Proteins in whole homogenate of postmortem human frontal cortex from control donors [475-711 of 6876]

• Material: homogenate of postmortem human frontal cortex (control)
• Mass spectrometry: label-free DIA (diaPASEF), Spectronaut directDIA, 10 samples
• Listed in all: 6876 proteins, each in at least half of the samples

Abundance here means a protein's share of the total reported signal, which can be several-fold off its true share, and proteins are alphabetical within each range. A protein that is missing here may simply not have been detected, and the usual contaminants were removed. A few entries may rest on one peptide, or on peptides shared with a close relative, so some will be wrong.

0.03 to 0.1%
gene	protein_name
AARS1	Alanine--tRNA ligase, cytoplasmic
ACTR3B	Actin-related protein 3B
AKR7A2	Aflatoxin B1 aldehyde reductase member 2
ALDH1A2	Retinal dehydrogenase 2
ANK3	Ankyrin-3
APOD	Apolipoprotein D
ASAH1	Acid ceramidase
ATP1A2	Sodium/potassium-transporting ATPase subunit alpha-2
ATP2B4	Plasma membrane calcium-transporting ATPase 4
ATP5F1D	ATP synthase F(1) complex subunit delta, mitochondrial
ATP6V0A1	V-type proton ATPase 116 kDa subunit a 1
ATP6V1G1	V-type proton ATPase subunit G 1
AUH	Methylglutaconyl-CoA hydratase, mitochondrial
BSN	Protein bassoon
CAP2	Adenylyl cyclase-associated protein 2
CAPN1	Calpain-1 catalytic subunit
CCT2	T-complex protein 1 subunit beta
CD81	CD81 antigen
CLTA	Clathrin light chain A
CORO1C	Coronin-1C
CRIP2	Cysteine-rich protein 2
CRYL1	Lambda-crystallin homolog
CTNNA2	Catenin alpha-2
CYFIP2	Cytoplasmic FMR1-interacting protein 2
ECH1	Delta(3,5)-Delta(2,4)-dienoyl-CoA isomerase, mitochondrial
EFTUD2	116 kDa U5 small nuclear ribonucleoprotein component
EHD3	EH domain-containing protein 3
EIF4H	Eukaryotic translation initiation factor 4H
EPB41L2	Band 4.1-like protein 2
ESD	S-formylglutathione hydrolase
GABARAPL2	Gamma-aminobutyric acid receptor-associated protein-like 2
GAS7	Growth arrest-specific protein 7
GLO1	Lactoylglutathione lyase
GMFB	Glia maturation factor beta
GNA11	Guanine nucleotide-binding protein subunit alpha-11
GSR	Glutathione reductase, mitochondrial
HAGH	Hydroxyacylglutathione hydrolase, mitochondrial
HINT1	Adenosine 5'-monophosphoramidase HINT1
HNRNPA1	Heterogeneous nuclear ribonucleoprotein A1
HNRNPDL	Heterogeneous nuclear ribonucleoprotein D-like
HNRNPL	Heterogeneous nuclear ribonucleoprotein L
HNRNPM	Heterogeneous nuclear ribonucleoprotein M
HRAS	GTPase HRas
HSPA4L	Heat shock 70 kDa protein 4L
HSPB1	Heat shock protein beta-1
IDH3B	Isocitrate dehydrogenase [NAD] subunit beta, mitochondrial
IGHA1	Immunoglobulin heavy constant alpha 1
KRAS	GTPase KRas
L1CAM	Neural cell adhesion molecule L1
MAP2K1	Dual specificity mitogen-activated protein kinase kinase 1
MARCKS	Myristoylated alanine-rich C-kinase substrate
MAT2A	S-adenosylmethionine synthase isoform type-2
MYH10	Myosin-10
NDUFA10	NADH dehydrogenase [ubiquinone] 1 alpha subcomplex subunit 10, mitochondrial
NDUFS3	NADH dehydrogenase [ubiquinone] iron-sulfur protein 3, mitochondrial
NDUFV2	NADH dehydrogenase [ubiquinone] flavoprotein 2, mitochondrial
NEBL	Nebulette
NECAP1	Adaptin ear-binding coat-associated protein 1
P2RY1	P2Y purinoceptor 1
PCCB	Propionyl-CoA carboxylase beta chain, mitochondrial
PIP4K2A	Phosphatidylinositol 5-phosphate 4-kinase type-2 alpha
PPP2CA	Serine/threonine-protein phosphatase 2A catalytic subunit alpha isoform
PRRT2	Proline-rich transmembrane protein 2
PSMA4	Proteasome subunit alpha type-4
PTPA	Serine/threonine-protein phosphatase 2A activator
PYGM	Glycogen phosphorylase, muscle form
RAB14	Ras-related protein Rab-14
RAB2A	Ras-related protein Rab-2A
RAB5A	Ras-related protein Rab-5A
RACK1	Small ribosomal subunit protein RACK1
RPL18	Large ribosomal subunit protein eL18
RPL7	Large ribosomal subunit protein uL30
RPS25	Small ribosomal subunit protein eS25
RPS6	Small ribosomal subunit protein eS6
RTN4	Reticulon-4
S100A13	Protein S100-A13
SEPTIN4	Septin-4
SEPTIN8	Septin-8
SH3BGRL3	SH3 domain-binding glutamic acid-rich-like protein 3
SND1	Staphylococcal nuclease domain-containing protein 1
SOD1	Superoxide dismutase [Cu-Zn]
STMN4	Stathmin-4
SUCLA2	Succinate--CoA ligase [ADP-forming] subunit beta, mitochondrial
SV2A	Synaptic vesicle glycoprotein 2A
SYNPO	Synaptopodin
TBC1D24	TBC1 domain family member 24
TP53BP1	TP53-binding protein 1
TRIM2	Tripartite motif-containing protein 2
TXN	Thioredoxin
VAT1	Synaptic vesicle membrane protein VAT-1 homolog
VPS13C	Intermembrane lipid transfer protein VPS13C

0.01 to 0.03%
symbol	description
AAK1	AP2-associated protein kinase 1
ABHD10	Palmitoyl-protein thioesterase ABHD10, mitochondrial
ABI1	Abl interactor 1
ACADM	Medium-chain specific acyl-CoA dehydrogenase, mitochondrial
ACADVL	Very long-chain specific acyl-CoA dehydrogenase, mitochondrial
ACOT1	Acyl-coenzyme A thioesterase 1
ACSS1	Acetyl-coenzyme A synthetase 2-like, mitochondrial
ACTBL2	Beta-actin-like protein 2
ACTN4	Alpha-actinin-4
AK5	Adenylate kinase isoenzyme 5
AKR1A1	Aldo-keto reductase family 1 member A1
ALDH1L1	Cytosolic 10-formyltetrahydrofolate dehydrogenase
ANXA11	Annexin A11
ARF5	ADP-ribosylation factor 5
BLVRA	Biliverdin reductase A
BLVRB	Flavin reductase (NADPH)
C3	Complement C3
CAPZA1	F-actin-capping protein subunit alpha-1
CARMIL2	Capping protein, Arp2/3 and myosin-I linker protein 2
CCDC6	Coiled-coil domain-containing protein 6
CCT5	T-complex protein 1 subunit epsilon
CD9	CD9 antigen
CDC42	Cell division control protein 42 homolog
CELSR3	Cadherin EGF LAG seven-pass G-type receptor 3
CLU	Clusterin
CMBL	Carboxymethylenebutenolidase homolog
CNRIP1	CB1 cannabinoid receptor-interacting protein 1
CNTN2	Contactin-2
CNTNAP1	Contactin-associated protein 1
COPS3	COP9 signalosome complex subunit 3
CRAT	Carnitine O-acetyltransferase
CRYAB	Alpha-crystallin B chain
CRYZ	Quinone oxidoreductase
CTBP1	C-terminal-binding protein 1
DCTN3	Dynactin subunit 3
DDX1	ATP-dependent RNA helicase DDX1
DDX17	Probable ATP-dependent RNA helicase DDX17
DDX39A	ATP-dependent RNA helicase DDX39A
DENR	Density-regulated protein
DES	Desmin
DHX9	ATP-dependent RNA helicase A
DLAT	Dihydrolipoyllysine-residue acetyltransferase component of pyruvate dehydrogenase complex, mitochondrial
DLG4	Disks large homolog 4
DNAJA3	DnaJ homolog subfamily A member 3, mitochondrial
DNAJB6	DnaJ homolog subfamily B member 6
DYNC1H1	Cytoplasmic dynein 1 heavy chain 1
DYNLRB1	Dynein light chain roadblock-type 1
EFHD2	EF-hand domain-containing protein D2
EPN1	Epsin-1
FBXO2	F-box only protein 2
FGA	Fibrinogen alpha chain
FKBP2	Peptidyl-prolyl cis-trans isomerase FKBP2
FLNA	Filamin-A
FYCO1	FYVE and coiled-coil domain-containing protein 1
GGCT	Gamma-glutamylcyclotransferase
GLOD4	Glyoxalase domain-containing protein 4
GNAQ	Guanine nucleotide-binding protein G(q) subunit alpha
GNAZ	Guanine nucleotide-binding protein G(z) subunit alpha
GNB5	Guanine nucleotide-binding protein subunit beta-5
GNG2	Guanine nucleotide-binding protein G(I)/G(S)/G(O) subunit gamma-2
GNPDA1	Glucosamine-6-phosphate deaminase 1
GPS1	COP9 signalosome complex subunit 1
GSS	Glutathione synthetase
H3-3A	Histone H3.3
HEPACAM	Hepatic and glial cell adhesion molecule
HMGB1	High mobility group protein B1
HNRNPH1	Heterogeneous nuclear ribonucleoprotein H
HP	Haptoglobin
HP1BP3	Heterochromatin protein 1-binding protein 3
HSDL2	Hydroxysteroid dehydrogenase-like protein 2
ICAM5	Intercellular adhesion molecule 5
IGHV3-72	Immunoglobulin heavy variable 3-72
KIF5C	Kinesin heavy chain isoform 5C
LGI1	Leucine-rich glioma-inactivated protein 1
LIN7A	Protein lin-7 homolog A
LTA4H	Leukotriene A-4 hydrolase
LYZ	Lysozyme C
MAP4	Microtubule-associated protein 4
MAPRE1	Microtubule-associated protein RP/EB family member 1
ME1	NADP-dependent malic enzyme
ME2	NAD-dependent malic enzyme, mitochondrial
NCAM2	Neural cell adhesion molecule 2
NCKAP1L	Nck-associated protein 1-like
NDUFS2	NADH dehydrogenase [ubiquinone] iron-sulfur protein 2, mitochondrial
NHERF1	Na(+)/H(+) exchange regulatory cofactor NHE-RF1
NUDC	Nuclear migration protein nudC
OGDH	2-oxoglutarate dehydrogenase complex component E1
OMG	Oligodendrocyte-myelin glycoprotein
OPA1	Dynamin-like GTPase OPA1, mitochondrial
PCBP1	Poly(rC)-binding protein 1
PFKP	ATP-dependent 6-phosphofructokinase, platelet type
PHB1	Prohibitin 1
PPP1CB	Serine/threonine-protein phosphatase PP1-beta catalytic subunit
PRKACB	cAMP-dependent protein kinase catalytic subunit beta
PRKCB	Protein kinase C beta type
PRPS1	Ribose-phosphate pyrophosphokinase 1
PSMA6	Proteasome subunit alpha type-6
PTPN11	Tyrosine-protein phosphatase non-receptor type 11
RAB2B	Ras-related protein Rab-2B
RAB3C	Ras-related protein Rab-3C
RAB6D	Ras-related protein Rab-6D
RAP1GDS1	Rap1 GTPase-GDP dissociation stimulator 1
RGS7	Regulator of G-protein signaling 7
RHOB	Rho-related GTP-binding protein RhoB
RND1	Rho-related GTP-binding protein Rho6
RPL11	Large ribosomal subunit protein uL5
RPL13	Large ribosomal subunit protein eL13
RPL13A	Large ribosomal subunit protein uL13
RPL14	Large ribosomal subunit protein eL14
RPL19	Large ribosomal subunit protein eL19
RPL34	Large ribosomal subunit protein eL34
RPL6	Large ribosomal subunit protein eL6
RPS18	Small ribosomal subunit protein uS13
RPS2	Small ribosomal subunit protein uS5
RPS4X	Small ribosomal subunit protein eS4, X isoform
RPSA	Small ribosomal subunit protein uS2
RTCB	RNA-splicing ligase RtcB homolog
S100A6	Protein S100-A6
SARS1	Serine--tRNA ligase, cytoplasmic
SEPTIN6	Septin-6
SGIP1	SH3-containing GRB2-like protein 3-interacting protein 1
SKP1	S-phase kinase-associated protein 1
SLC1A3	Excitatory amino acid transporter 1
SLC25A6	ADP/ATP translocase 3
SNRPD3	Small nuclear ribonucleoprotein Sm D3
SRSF1	Serine/arginine-rich splicing factor 1
STMN1	Stathmin
STMN2	Stathmin-2
SUB1	Activated RNA polymerase II transcriptional coactivator p15
SYN3	Synapsin-3
SYNCRIP	Heterogeneous nuclear ribonucleoprotein Q
TAF15	TATA-binding protein-associated factor 2N
TAGLN	Transgelin
TBCB	Tubulin-folding cofactor B
TLR2	Toll-like receptor 2
TPD52	Tumor protein D52
TPM1	Tropomyosin alpha-1 chain
TRIOBP	TRIO and F-actin-binding protein
TSPAN7	Tetraspanin-7
TTN	Titin
UBE2E1	Ubiquitin-conjugating enzyme E2 E1
UBE2M	NEDD8-conjugating enzyme Ubc12
VPS26A	Vacuolar protein sorting-associated protein 26A
WASL	Actin nucleation-promoting factor WASL
WBP2	WW domain-binding protein 2
XRCC6	X-ray repair cross-complementing protein 6